Cricetulus griseus I79_001159 (A-kinase anchor protein 12)

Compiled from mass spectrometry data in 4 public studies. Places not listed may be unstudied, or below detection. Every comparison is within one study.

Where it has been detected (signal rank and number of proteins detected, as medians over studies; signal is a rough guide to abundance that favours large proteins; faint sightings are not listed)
CHO-K1 cells: rank 620 of 4400 (3 studies, 500 to 1700)
CHO cells: rank 350 of 1100 (1 study)
CHO-K1GS cells: rank 1400 of 4700 (1 study)

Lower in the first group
CHO DP-12 cells in fed-batch suspension culture, day 8; concentrated feed (hyperosmolality) vs control medium addition, day 8: 2.5× (n=4)